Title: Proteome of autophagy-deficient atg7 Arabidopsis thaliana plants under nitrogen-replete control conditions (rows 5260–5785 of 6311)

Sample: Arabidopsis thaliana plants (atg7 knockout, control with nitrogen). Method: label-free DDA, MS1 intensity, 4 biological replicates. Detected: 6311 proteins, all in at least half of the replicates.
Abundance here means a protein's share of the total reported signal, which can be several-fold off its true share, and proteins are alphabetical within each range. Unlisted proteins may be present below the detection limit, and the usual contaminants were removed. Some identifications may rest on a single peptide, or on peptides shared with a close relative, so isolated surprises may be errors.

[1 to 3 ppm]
• ABC1, Protein ABC transporter 1, mitochondrial
• ABCB11, ABC transporter B family member 11
• ABCG34, ABC transporter G family member 34
• ACBP2, Acyl-CoA-binding domain-containing protein 2
• ACD11, Accelerated cell death 11
• ACT9, Putative actin-9
• AL7, PHD finger protein ALFIN-LIKE 7
• ALKBH10B, RNA demethylase ALKBH10B
• AMC9, Metacaspase-9
• AP5M, AP-5 complex subunit mu
• ARD1, Acireductone dioxygenase 1
• ARPC2A, Actin-related protein 2/3 complex subunit 2A
• ASK4, SKP1-like protein 4
• At1g03280, TFIIE-alpha 1
• AT1G07170.4
• AT1G07705.2, Negative on TATA less2a
• At1g09480, NAD(P)-binding Rossmann-fold superfamily protein
• At1g11820, Glucan endo-1,3-beta-glucosidase 1
• At1g14010, Transmembrane emp24 domain-containing protein p24delta7
• At1g15230, Uncharacterized protein
• At1g15370, Longin-like protein interacting with TPLATE adaptor
• At1g15400, Uncharacterized protein At1g15400
• At1g16560, Post-GPI attachment to proteins factor 3
• At1g21480, Exostosin family protein
• At1g29320, At1g29320
• At1g32220, Uncharacterized protein At1g32220, chloroplastic
• At1g48210, Protein kinase superfamily protein
• At1g58060, DExH-box ATP-dependent RNA helicase DExH7, chloroplastic
• At1g65950, Protein kinase superfamily protein
• At1g67950, RRM domain-containing protein
• At1g71170, Probable 3-hydroxyisobutyrate dehydrogenase-like 2, mitochondrial
• At1g73940, (thale cress) hypothetical protein
• At1g73970, Obscurin-like protein
• At1g75210, Cytosolic IMP-GMP specific 5-nucleotidase, putative
• At1g79390, (thale cress) hypothetical protein
• At1g80630, (thale cress) hypothetical protein
• At1g80930, At1g80930/F23A5_23
• AT2G04039.1
• At2g05600, F-box associated ubiquitination effector family protein
• At2g16710, Iron-sulfur assembly protein IscA-like 1, mitochondrial
• At2g18400, Putative ribosomal protein L6
• At2g18940, Pentatricopeptide repeat-containing protein At2g18940, chloroplastic
• At2g20440, Ypt/Rab-GAP domain of gyp1p superfamily protein
• AT2G23670.1, homolog of Synechocystis YCF37
• At2g25730, Zinc finger FYVE domain protein
• At2g32030, Acyl-CoA N-acyltransferases (NAT) superfamily protein
• At2g33585, Subtilisin-like protease
• At2g38680, 5'-nucleotidase
• At2g43630, Nucleusenvelope protein
• At2g44260, DUF946 family protein (DUF946)
• At2g45640, Histone deacetylase complex subunit SAP18
• AT2G45730.1, tRNA methyltransferase 6
• At3g06040, Ribosomal protein L12/ ATP-dependent Clp protease adaptor protein ClpS family protein
• At3g06310, NADH dehydrogenase [ubiquinone] 1 alpha subcomplex subunit 8-A
• At3g07320, glucan endo-1,3-beta-D-glucosidase
• At3g08840, D-alanine-D-alanine ligase family
• At3g09800, Coatomer subunit zeta-2
• At3g13990, GBF-interacting protein 1 N-terminal domain-containing protein
• At3g14780, Callose synthase
• At3g19810, Large ribosomal RNA subunit accumulation protein YCED homolog 1, chloroplastic
• At3g23190, (thale cress) hypothetical protein
• At3g24080, KRR1 family protein
• At3g28700, Protein arginine methyltransferase NDUFAF7
• At3g49070, UPF0496 protein At3g49070
• At3g51350, Eukaryotic aspartyl protease family protein
• At3g52470, (thale cress) hypothetical protein
• AT3G54200.1
• AT3G56630.1, cytochrome P450, family 94, subfamily D, polypeptide 2
• At3g59300, Pentatricopeptide repeat (PPR) superfamily protein
• At3g59490, Uncharacterized protein
• At3g61490, Polygalacturonase Clade F 9
• At4g01040, Chitinase domain-containing protein 1
• At4g08940, At4g08940
• At4g09340, Uncharacterized protein AT4g09340
• At4g12230, Maspardin
• At4g20720, GD3B
• At4g24805, (thale cress) hypothetical protein
• At4g30600, AT4g30600/F17I23_60
• AT4G37160.1, SKU5 similar 15
• AT5G01430.1
• At5g01670, At5g01670
• AT5G08580.2
• At5g14600, tRNA methyltransferase 61
• At5g15680, (thale cress) hypothetical protein
• At5g17840, (thale cress) hypothetical protein
• At5g20970, HSP20-like chaperones superfamily protein
• At5g23840, MD-2-related lipid-recognition domain-containing protein
• At5g24060, Pentatricopeptide repeat (PPR) superfamily protein
• At5g35180, ENHANCED DISEASE RESISTANCE protein (DUF1336)
• AT5G40510.2
• At5g40790, DIG-like 2
• At5g49710, At5g49710
• At5g50380, exocyst subunit exo70 family protein F1
• At5g53895, Uncharacterized protein
• At5g55670, (thale cress) hypothetical protein
• At5g59530, 1-aminocyclopropane-1-carboxylate oxidase homolog 11
• At5g65860, Protein arginine N-methyltransferase 2
• ATG8G, Autophagy-related protein 8g
• AVPL2, Pyrophosphate-energized membrane proton pump 3
• BAK1, BRASSINOSTEROID INSENSITIVE 1-associated receptor kinase 1
• BBR, E3 ubiquitin ligase BIG BROTHER-related
• BGAL5, Beta-galactosidase 5
• BOP1, Ribosome biogenesis protein BOP1 homolog
• BSK5, Serine/threonine-protein kinase BSK5
• BZIP30, bZIP transcription factor 30
• CAF1-10, Probable CCR4-associated factor 1 homolog 10
• CAND7, Protein CANDIDATE G-PROTEIN COUPLED RECEPTOR 7
• CAR11, Protein C2-DOMAIN ABA-RELATED 11
• CAR6, Protein C2-DOMAIN ABA-RELATED 6
• CBL3, Calcineurin B-like protein 3
• CKL3, Casein kinase 1-like protein 3
• CML21, Probable calcium-binding protein CML21
• CRK29, Cysteine-rich receptor-like protein kinase 29
• CSLE1, Cellulose synthase-like protein E1
• CYP22, Peptidyl-prolyl cis-trans isomerase CYP22
• CYP71B29, Cytochrome P450 71B29
• CYP71B34, Cytochrome P450 71B34
• DEX1, Protein DEFECTIVE IN EXINE FORMATION 1
• DGAT2, Diacylglycerol O-acyltransferase 2
• DGK5, Diacylglycerol kinase 5
• DIM1A, Ribosomal RNA small subunit methyltransferase
• EIN2, Ethylene-insensitive protein 2
• ERD2B, ER lumen protein-retaining receptor B
• EX2, Protein EXECUTER 2, chloroplastic
• EXO70C1, Exocyst complex component EXO70C1
• FAX1, Protein FATTY ACID EXPORT 1, chloroplastic
• FC1, Ferrochelatase-1, chloroplastic/mitochondrial
• FOLB1, Dihydroneopterin aldolase 1
• FPA, Flowering time control protein FPA
• FPGS2, Folylpolyglutamate synthase
• GNA1, Glucosamine 6-phosphate N-acetyltransferase
• GRP3S, Glycine-rich protein 3 short isoform
• GSTU14, Glutathione S-transferase U14
• HCS1, Biotin--protein ligase 1, chloroplastic
• HVA22E, HVA22-like protein e
• IAR1, IAA-alanine resistance protein 1
• ICR3, Interactor of constitutive active ROPs 3
• IF3-4, Translation initiation factor IF3-4, chloroplastic
• IPSP, Metal-independent phosphoserine phosphatase
• IYO, Transcriptional elongation regulator MINIYO
• JMJ22, Arginine-specific demethylase JMJ22
• KAT1, 3-ketoacyl-CoA thiolase 1, peroxisomal
• KIN14E, Kinesin-like protein KIN-14E
• KINB1, SNF1-related protein kinase regulatory subunit beta-1
• LBD41, LOB domain-containing protein 41
• LEA7, Late embryogenesis abundant protein 7
• LESV, Protein LIKE EARLY STARVATION, chloroplastic
• LIP2P, Octanoyltransferase LIP2p, chloroplastic
• LPE1, Protein LOW PHOTOSYNTHETIC EFFICIENCY 1, chloroplastic
• LSF2, Phosphoglucan phosphatase LSF2, chloroplastic
• LTPG5, Non-specific lipid transfer protein GPI-anchored 5
• MDN1, Midasin
• MED15A, Mediator of RNA polymerase II transcription subunit 15a
• MES14, Putative methylesterase 14, chloroplastic
• MFT, Protein MOTHER of FT and TFL1
• MLO6, MLO-like protein 6
• MPK2, Mitogen-activated protein kinase 2
• MTERF8, Transcription termination factor MTERF8, chloroplastic
• MVD2, Diphosphomevalonate decarboxylase MVD2, peroxisomal
• NADK3, NADH kinase
• NOP2B, 26S rRNA (cytosine-C(5))-methyltransferase NOP2B
• NUP205, Nuclear pore complex protein NUP205
• NUP85, Nuclear pore complex protein NUP85
• OEP162, Outer envelope pore protein 16-2, chloroplastic
• OEP21A, Outer envelope pore protein 21A, chloroplastic
• PAP18, Purple acid phosphatase 18
• PCR2, Protein PLANT CADMIUM RESISTANCE 2
• PDIL1-5, Protein disulfide isomerase-like 1-5
• PES2, Phytyl ester synthase 2, chloroplastic
• PEX11A, Peroxisomal membrane protein 11A
• PEX11B, Peroxisomal membrane protein 11B
• PHL11, Myb family transcription factor PHL11
• PHOT2, Phototropin-2
• PHT4;4, Ascorbate transporter, chloroplastic
• PME32, Probable pectinesterase/pectinesterase inhibitor 32
• PRA1E, PRA1 family protein E
• PRMT16, Protein arginine N-methyltransferase 1.6
• PRN2, Pirin-like protein 2
• PRT6, E3 ubiquitin-protein ligase PRT6
• PU1, Pullulanase 1, chloroplastic
• PUX13, Plant UBX domain-containing protein 13
• PVA13, Vesicle-associated protein 1-3
• RABA1G, Ras-related protein RABA1g
• RABH1E, Ras-related protein RABH1e
• RBOHD, Respiratory burst oxidase homolog protein D
• RFC1, Replication factor C subunit 1
• RFC5, Replication factor C subunit 5
• RGXT2, UDP-D-xylose:L-fucose alpha-1,3-D-xylosyltransferase
• RH24, DEAD-box ATP-dependent RNA helicase 24
• RH32, DEAD-box ATP-dependent RNA helicase 32
• RPN5B, 26S proteasome non-ATPase regulatory subunit 12 homolog B
• SBE3, 1,4-alpha-glucan-branching enzyme 3, chloroplastic/amyloplastic
• SBT1.2, Subtilisin-like protease SBT1.2
• SBT2.6, Subtilisin-like protease SBT2.6
• SBT4.14, Subtilisin-like protease SBT4.14
• SKS1, Monocopper oxidase-like protein SKS1
• SLK1, Probable transcriptional regulator SLK1
• SMC1, Structural maintenance of chromosomes protein 1
• SSRP1, FACT complex subunit SSRP1
• SWI3C, SWI/SNF complex subunit SWI3C
• SYP61, Syntaxin-61
• TGG4, Myrosinase 4
• THO6, THO complex subunit 6
• TNO1, Trans-Golgi network-localized SYP41-interacting protein 1
• TYRAAT1, Arogenate dehydrogenase 1, chloroplastic
• UBC23, Probable ubiquitin-conjugating enzyme E2 23
• UGT72B3, UDP-glycosyltransferase 72B3
• UGT73B3, UDP-glycosyltransferase 73B3
• UGT75B2, UDP-glycosyltransferase 75B2
• VPS26B, Vacuolar protein sorting-associated protein 26B
• VPS28-2, Vacuolar protein sorting-associated protein 28 homolog 2
• VTE6, Protein VTE6, chloroplastic
• WAT1, Protein WALLS ARE THIN 1
• WDL2, Protein WVD2-like 2
• XCT, Protein XAP5 CIRCADIAN TIMEKEEPER
• ycf2-A, Protein Ycf2
• ZW10, Centromere/kinetochore protein zw10 homolog

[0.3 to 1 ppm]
• A3G2XYLT, Anthocyanidin 3-O-glucoside 2'''-O-xylosyltransferase
• ACA4, Calcium-transporting ATPase 4, plasma membrane-type
• ADF8, Actin-depolymerizing factor 8
• AGO2, Protein argonaute 2
• AHL1, AT-hook motif nuclear-localized protein 1
• AHP1, Histidine-containing phosphotransfer protein 1
• AIH, Agmatine deiminase
• AOX1A, Ubiquinol oxidase 1a, mitochondrial
• APC5, Anaphase-promoting complex subunit 5
• ARID3, AT-rich interactive domain-containing protein 3
• ARP3, Actin-related protein 3
• ASMT, Acetylserotonin O-methyltransferase
• At1g01210, DNA-directed RNA polymerase subunit
• At1g01440, (thale cress) hypothetical protein
• At1g01970, Pentatricopeptide repeat-containing protein At1g01970
• At1g03120, Late embryogenesis abundant protein 3
• At1g05205, Hexokinase-1 protein
• At1g06690, Uncharacterized oxidoreductase At1g06690, chloroplastic
• At1g06840, Probable LRR receptor-like serine/threonine-protein kinase At1g06840
• At1g08125, S-adenosyl-L-methionine-dependent methyltransferases superfamily protein
• At1g08220, AT1G08220-like protein
• At1g12390, Protein cornichon homolog 4
• At1g14820, AT1G14820 protein
• At1g14890, Plant invertase/pectin methylesterase inhibitor superfamily protein
• At1g15470, XPO1-Interacting WD40 protein 1
• At1g15870, Mitochondrial glycoprotein family protein
• At1g17620, (thale cress) hypothetical protein
• At1g20370, F14O10.3 protein
• At1g24010, Uncharacterized protein At1g24010
• AT1G25570.1, malectin-like domain (MLD)- and leucine-rich repeat (LRR)-containing protein 1
• At1g26660, Prefoldin chaperone subunit family protein
• At1g28510, (thale cress) hypothetical protein
• At1g29060, Bet1-like protein At1g29060
• At1g33030, O-methyltransferase family protein
• At1g33270, Patatin
• At1g33600, Leucine-rich repeat (LRR) family protein
• At1g36050, Uncharacterized protein At1g36050
• At1g43860, At1g43860
• At1g48610, Putative DNA-binding protein At1g48610
• At1g49245, At1g49245
• At1g53120, RNA-binding S4 domain-containing protein
• At1g56140, Probable LRR receptor-like serine/threonine-protein kinase At1g56140
• At1g63310, Uncharacterized protein At1g63310
• At1g70190, F20P5.9 protein
• At1g71750, Hypoxanthine-guanine phosphoribosyltransferase
• At1g73620, Pathogenesis-related thaumatin superfamily protein
• At1g76870, (thale cress) hypothetical protein
• At1g77530, O-methyltransferase family protein
• At2g03640, Nuclear transport factor 2 (NTF2) family protein with RNA binding (RRM-RBD-RNP motifs) domain
• At2g15900, SORTING NEXIN 4
• At2g17845, NAD(P)-binding Rossmann-fold superfamily protein
• At2g18630, UPF0496 protein At2g18630
• At2g20960, PEARLI 4 protein
• AT2G23171.1, unknown protein
• At2g24290, Expressed protein
• At2g26200, tRNA methyltransferase 140a
• At2g28430, At2g28430/T1B3.5
• At2g28600, DEAD/DEAH-box helicase domain-containing protein
• At2g28790, Pathogenesis-related thaumatin superfamily protein
• At2g30710, Expressed protein
• At2g40980, At2g40980
• At2g44710, RNA-binding (RRM/RBD/RNP motifs) family protein
• At2g46900, AT2G46900 protein
• At2g47850, Zinc finger CCCH domain-containing protein 32
• At3g01920, Threonylcarbamoyl-AMP synthase
• At3g02060, ATP-dependent DNA helicase At3g02060, chloroplastic
• At3g03040, F-box protein At3g03040
• At3g03160, Endoplasmic reticulum transmembrane protein
• At3g03610, (thale cress) hypothetical protein
• At3g05500, REF/SRPP-like protein At3g05500
• At3g08930, LIMR family protein At3g08930
• At3g12010, C18orf8
• At3g13560, Glucan endo-1,3-beta-glucosidase 4
• At3g13760, Cysteine/Histidine-rich C1 domain family protein
• At3g15351, Uncharacterized protein
• At3g17930, Defective Accumulation of Cytochrome b6/f complex
• At3g19430, Late embryogenesis abundant protein-related / LEA protein-like protein
• At3g20170, ARM repeat superfamily protein
• At3g22290, Endoplasmic reticulum vesicle transporter protein
• At3g25400, dCTP pyrophosphatase 1
• At3g26440, AT3G26440 protein
• At3g28270, UPF0496 protein At3g28270
• At3g32904, Myb/SANT-like DNA-binding domain protein
• At3g47630, Phosphatidate cytidylyltransferase, mitochondrial
• At3g49601, Pre-mRNA-splicing factor
• At3g52640/At3g52650, Nicastrin
• AT3G56990.1, embryo sac development arrest 7
• At3g57780, Nucleolar-like protein
• At3g58450, Universal Stress Protein, Germination-Related Universal Stress Protein
• At3g59080, Eukaryotic aspartyl protease family protein
• At3g59800, Uncharacterized protein At3g59800
• At3g61200, Thioesterase domain-containing protein
• At3g62450, (thale cress) hypothetical protein
• At3g62820, Pectinesterase inhibitor domain-containing protein
• At4g00585, Transmembrane protein
• At4g01860, At4g01860
• At4g02220, MYND-type domain-containing protein
• At4g07390, Mannose-P-dolichol utilization defect 1 protein homolog 2
• At4g11050, Endoglucanase 19
• At4g14200, Uncharacterized protein At4g14200
• At4g16510, YbaK/aminoacyl-tRNA synthetase-associated domain-containing protein
• At4g17650, (thale cress) hypothetical protein
• At4g18330, protein-synthesizing GTPase
• At4g24730, Manganese-dependent ADP-ribose/CDP-alcohol diphosphatase
• At4g24780, Probable pectate lyase 18
• At4g26130, AT4g26130/F20B18_240
• At4g26620, Sucrase-like protein
• At4g26650, HnRNP-like protein
• At4g28400, Probable protein phosphatase 2C 58
• At4g30990, ARM repeat superfamily protein
• At4g31860, Probable protein phosphatase 2C 60
• At4g33480, At4g33480
• At4g38690, (thale cress) hypothetical protein
• At5g01610, Uncharacterized protein At5g01610
• At5g04440, (thale cress) hypothetical protein
• At5g04600, (thale cress) hypothetical protein
• At5g06350, TEX10-like TPR repeats domain-containing protein
• At5g08160, serine/threonine protein kinase 3
• At5g08400, Uncharacterized protein
• At5g09390, OCRE domain-containing protein
• At5g09880, Splicing factor-like protein
• At5g11750, Ribosomal protein L19 family protein
• At5g14720, MITOGEN-ACTIVATED PROTEIN KINASE KINASE KINASE KINASE4, TARGET OF TEMPERATURE3
• At5g16120, Serine aminopeptidase S33 domain-containing protein
• At5g17190, Endoplasmic reticulum transmembrane protein
• At5g20140, haem-binding protein 5
• At5g22040, At5g22040
• At5g23510, Uncharacterized protein
• At5g28830, Calcium-binding EF hand family protein
• At5g35200, Putative clathrin assembly protein At5g35200
• At5g38100, Probable S-adenosylmethionine-dependent methyltransferase At5g38100
• At5g38200, Uncharacterized protein
• At5g38900, Protein Disulfide Isomerase
• At5g38960, Putative germin-like protein subfamily 1 member 12
• At5g38980, At5g38980
• AT5G42070.1
• AT5G46870.2
• AT5G47420.1, Protein Associated With Hrd1-2
• AT5G47680.1, tRNA modification 10
• AT5G48240.3
• At5g49900, Non-lysosomal glucosylceramidase
• AT5G50650.1
• At5g51130, Probable RNA methyltransferase At5g51130
• At5g51840, RAB6-interacting golgin
• At5g51880, Fe2OG dioxygenase domain-containing protein
• AT5G52210.1, GTP-binding protein 1
• AT5G54100.1, stomatin-like protein 2
• AT5G54370.1
• At5g55860, WEB family protein At5g55860
• At5g57170, MIF/D-DT-like 1
• AT5G58740.1, Nuclear Migration 1
• At5g59540, 1-aminocyclopropane-1-carboxylate oxidase homolog 12
• At5g64090, HYCCIN 2
• At5g64500, Probable sphingolipid transporter spinster homolog 2
• ATG18G, Autophagy-related protein 18g
• ATG18H, Autophagy-related protein 18h
• ATG8H, Autophagy-related protein 8h
• ATP23, Mitochondrial inner membrane protease ATP23
• atpI, ATP synthase subunit a, chloroplastic
• AUG4, AUGMIN subunit 4
• B'ALPHA, Serine/threonine protein phosphatase 2A 57 kDa regulatory subunit B' alpha isoform
• BAM9, Inactive beta-amylase 9
• BCAT6, Branched-chain-amino-acid aminotransferase 6
• BGAL2, Beta-galactosidase 2
• BIO3-BIO1, Bifunctional dethiobiotin synthetase/7,8-diamino-pelargonic acid aminotransferase, mitochondrial
• BZIP18, bZIP transcription factor 18
• CBSCBSPB3, CBS domain-containing protein CBSCBSPB3
• CCaP3, Cytosolic calcium-binding protein 3
• CHR4, Protein CHROMATIN REMODELING 4
• CIP7, COP1-interacting protein 7
• CKL8, Casein kinase 1-like protein 8
• CLAMT, Carlactonoate CLA methyltransferase
• CML10, Calmodulin-like protein 10
• CML35, Probable calcium-binding protein CML35
• CNTE1, Acyl-CoA hydrolase 1
• COB, Protein COBRA
• CP2, 2-oxoglutarate and iron-dependent oxygenase domain-containing protein CP2
• CPK13, Calcium-dependent protein kinase 13
• CRTISO, Prolycopene isomerase, chloroplastic
• CSU1, E3 ubiquitin-protein ligase CSU1
• CUV, Pre-mRNA-splicing factor ATP-dependent RNA helicase DEAH7
• CXE20, Carboxylesterase 20
• CYCT1-5, Cyclin-T1-5
• CYP23, Peptidyl-prolyl cis-trans isomerase CYP23
• CYP81D1, Cytochrome P450 81D1
• DAR1, Protein DA1-related 1
• DEG15, Glyoxysomal processing protease, glyoxysomal
• DER2.2, Derlin-2.2
• DIN4, 2-oxoisovalerate dehydrogenase subunit beta 2, mitochondrial
• DSEL, Phospholipase A1-IIgamma
• DSS1(V), Protein DSS1 HOMOLOG ON CHROMOSOME V
• EER5, Enhanced ethylene response protein 5
• EGC2, EG45-like domain containing protein 2
• ELF5A-1, Eukaryotic translation initiation factor 5A-1
• EXPA13, Expansin-A13
• EXPA8, Expansin-A8
• EZA1, Histone-lysine N-methyltransferase EZA1
• F6'H1, Feruloyl CoA ortho-hydroxylase 1
• FAD7, sn-2 acyl-lipid omega-3 desaturase (ferredoxin), chloroplastic
• FEY, Dehydrogenase/reductase SDR family member FEY
• FHY1, Flavin mononucleotide hydrolase 1, chloroplatic
• FIE, Polycomb group protein FERTILIZATION-INDEPENDENT ENDOSPERM
• FLA11, Fasciclin-like arabinogalactan protein 11
• FPP6, Filament-like plant protein 6
• FTSH9, ATP-dependent zinc metalloprotease FTSH 9, chloroplastic
• GAMMACAL2, Gamma carbonic anhydrase-like 2, mitochondrial
• GAT1_2.1, Putative glutamine amidotransferase GAT1_2.1
• GC1, Epimerase family protein SDR39U1 homolog, chloroplastic
• GCP1, Probable tRNA N6-adenosine threonylcarbamoyltransferase, mitochondrial
• GFT1, GDP-fucose transporter 1
• GLP9, Germin-like protein subfamily 1 member 8
• GOLS4, Galactinol synthase 4
• GPL2, GLABROUS1 enhancer-binding protein-like 2
• GRP3, Glycine-rich protein 3
• GSTF3, Glutathione S-transferase F3
• GSTT2, Glutathione S-transferase T2
• HCAR, 7-hydroxymethyl chlorophyll a reductase, chloroplastic
• HEMA1, Glutamyl-tRNA reductase 1, chloroplastic
• HIR4, Hypersensitive-induced response protein 4
• IBR5, Protein-tyrosine-phosphatase IBR5
• IDN2, Protein INVOLVED IN DE NOVO 2
• INT1, Inositol transporter 1
• IQD28, Protein IQ-DOMAIN 28
• IQD29, Protein IQ-DOMAIN 29
• JAL16, Jacalin-related lectin 16
• KIN14N, Kinesin-like protein KIN-14N
• KU80, ATP-dependent DNA helicase 2 subunit KU80
• LAC3, Laccase-3
• LOG2, Probable E3 ubiquitin-protein ligase LOG2
• LQY1, Protein disulfide-isomerase LQY1, chloroplastic
• LRX4, Leucine-rich repeat extensin-like protein 4
• LRX5, Leucine-rich repeat extensin-like protein 5
• LSG1-1, GTPase LSG1-1
• LTL1, GDSL esterase/lipase LTL1
• LTPG16, Non-specific lipid transfer protein GPI-anchored 16
• MCTP6, Multiple C2 domain and transmembrane region protein 6
• MED14, Mediator of RNA polymerase II transcription subunit 14
• MED23, Mediator of RNA polymerase II transcription subunit 23
• MKP1, Protein-tyrosine-phosphatase MKP1
• MTN2, 5'-methylthioadenosine/S-adenosylhomocysteine nucleosidase
• NCS6, Cytoplasmic tRNA 2-thiolation protein 1
• NDA1, Internal alternative NAD(P)H-ubiquinone oxidoreductase A1, mitochondrial
• NEDD1, Protein NEDD1
• NIC2, Nicotinamidase 2
• NMNAT, Nicotinamide/nicotinic acid mononucleotide adenylyltransferase
• NPY5, Phototropic-responsive NPH3 family protein NPY5
• NUP62, Nuclear pore complex protein NUP62
• P4H7, Probable prolyl 4-hydroxylase 7
• PATL5, Patellin-5
• PATROL1, Protein unc-13 homolog
• PCMP-H81, Pentatricopeptide repeat-containing protein At3g57430, chloroplastic
• PCR8, Protein PLANT CADMIUM RESISTANCE 8
• PDCB4, PLASMODESMATA CALLOSE-BINDING PROTEIN 4
• PER10, Peroxidase 10
• PFK3, ATP-dependent 6-phosphofructokinase 3
• PHF1, SEC12-like protein 1
• PHOX1, Protein PHOX1
• PIR, Protein PIR
• PMD1, Peroxisomal and mitochondrial division factor 1
• PME51, Probable pectinesterase/pectinesterase inhibitor 51
• PP2A5, Serine/threonine-protein phosphatase PP2A-5 catalytic subunit
• PRA1F2, PRA1 family protein F2
• PRMT3, Probable protein arginine N-methyltransferase 3
• PRR1, Pinoresinol reductase 1
• PTST, Protein PTST homolog 3, chloroplastic
• PXMT1, Paraxanthine methyltransferase 1
• PYG7, Tetratricopeptide repeat domain-containing protein PYG7, chloroplastic
• RABF2A, Ras-related protein RABF2a
• RABG3E, Ras-related protein RABG3e
• RAF20, RAF-like serine/threonine-protein kinase 20
• RANBPM, Ran-binding protein M homolog
• RH7, DEAD-box ATP-dependent RNA helicase 7
• RICE2, Protein RISC-INTERACTING CLEARING 3'-5' EXORIBONUCLEASE 2
• RNS3, Ribonuclease 3
• RPS17A, Small ribosomal subunit protein eS17z
• RRA3, Arabinosyltransferase RRA3
• S-ACP-DES1, Stearoyl-[acyl-carrier-protein] 9-desaturase 1, chloroplastic
• SAG101, Senescence-associated carboxylesterase 101
• SBT2.1, Subtilisin-like protease SBT2.1
• SCL1, Scarecrow-like protein 1
• SGR9, E3 ubiquitin-protein ligase SGR9, amyloplastic
• SIK1, Serine/threonine-protein kinase 1
• SKIP22, F-box protein SKIP22
• SPY, Probable UDP-N-acetylglucosamine--peptide N-acetylglucosaminyltransferase SPINDLY
• SSL3, Protein STRICTOSIDINE SYNTHASE-LIKE 3
• SSL9, Protein STRICTOSIDINE SYNTHASE-LIKE 9
• STA1, Protein STABILIZED1
• SUS3, Sucrose synthase 3
• SWI3D, SWI/SNF complex subunit SWI3D
• TFCC, Tubulin-folding cofactor C
• TFIIB2, Transcription initiation factor IIB-2
• THA1, Low-specificity L-threonine aldolase 1
• THO7B, THO complex subunit 7B
• TIM22-1, Mitochondrial import inner membrane translocase subunit TIM22-1
• TIR1, Protein TRANSPORT INHIBITOR RESPONSE 1
• TOL5, TOM1-like protein 5
• TOM1, Tobamovirus multiplication protein 1
• TOR1, Microtubule-associated protein TORTIFOLIA1
• TTM2, Inorganic pyrophosphatase TTM2
• UBP8, Ubiquitin carboxyl-terminal hydrolase 8
• UEV1B, Ubiquitin-conjugating enzyme E2 variant 1B
• UGT80A2, Sterol 3-beta-glucosyltransferase UGT80A2
• UGT90A1, UDP-glycosyltransferase 90A1
• UPL4, E3 ubiquitin-protein ligase UPL4
• VPS20.1, Vacuolar protein sorting-associated protein 20 homolog 1
• VSR6, Vacuolar-sorting receptor 6
• WDL5, Protein WVD2-like 5
• YAO, U3 snoRNP-associated protein-like YAO
• YLS8, Thioredoxin-like protein YLS8